**TGD4 – Protein TRIGALACTOSYLDIACYLGLYCEROL 4, chloroplastic in Arabidopsis thaliana**

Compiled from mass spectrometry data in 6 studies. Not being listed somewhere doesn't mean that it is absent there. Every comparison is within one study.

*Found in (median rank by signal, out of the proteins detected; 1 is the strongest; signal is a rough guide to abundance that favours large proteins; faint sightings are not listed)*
* root; rank 2400 of 7600 (3 studies, 2200 to 2800)
* shoot; rank 3200 of 6100 (2 studies, 2800 to 3600)
* whole plant; rank 5700 of 10000 (1 study)

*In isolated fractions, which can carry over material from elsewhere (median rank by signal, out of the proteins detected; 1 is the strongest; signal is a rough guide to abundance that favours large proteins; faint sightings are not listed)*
* seed, polysomes; rank 860 of 5300 (1 study)

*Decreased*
* 150 mM NaCl for 2 days vs untreated, in Col-0 [seedlings of Arabidopsis thaliana Col-0]: 1.9x (n=3)